## ATP2A2 (Calcium-transporting ATPase) in Macaca mulatta [A0A1D5Q794]

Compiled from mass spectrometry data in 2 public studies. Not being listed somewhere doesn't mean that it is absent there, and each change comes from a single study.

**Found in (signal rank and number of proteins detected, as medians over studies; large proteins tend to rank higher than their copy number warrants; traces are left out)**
* heart; rank 93 of 3300 (1 study)
* facial skin; rank 130 of 3400 (1 study)
* frontal pole; rank 180 of 6000 (1 study)
* supramarginal gyrus; rank 250 of 6200 (1 study)
* superior temporal gyrus; rank 250 of 6000 (1 study)
* skeletal muscle; rank 140 of 2000 (1 study)
* skin of back; rank 270 of 5300 (1 study)
* hypothalamus; rank 510 of 6100 (1 study)
* duodenum; rank 600 of 5900 (1 study)
* pituitary gland; rank 670 of 7200 (1 study)
* carotid artery; rank 550 of 4500 (1 study)
* hippocampus; rank 630 of 5800 (1 study)
* spleen; rank 680 of 6400 (1 study)
* liver; rank 610 of 4900 (1 study)
* thyroid gland; rank 620 of 5000 (1 study)
* aortic arch; rank 720 of 4800 (1 study)
* pancreas; rank 760 of 5300 (1 study)
* ileocecum; rank 820 of 5300 (1 study)
* femoral vein; rank 660 of 3300 (1 study)
* adrenal gland; rank 1000 of 7100 (1 study)
* fallopian tube; rank 970 of 6400 (1 study)
* cecum; rank 1000 of 6500 (1 study)
* stomach; rank 1100 of 6600 (1 study)
* thymus; rank 1200 of 6800 (1 study)
* dorsolateral prefrontal cortex; rank 490 of 1100 (1 study)
* entorhinal cortex; rank 530 of 1300 (1 study)
* primary visual cortex; rank 540 of 1200 (1 study)
* kidney; rank 1200 of 5900 (1 study)
* uterus; rank 1100 of 4800 (1 study)
* femoral artery; rank 1100 of 3500 (1 study)
* ovary; rank 1300 of 4400 (1 study)
* lung; rank 2600 of 6200 (1 study)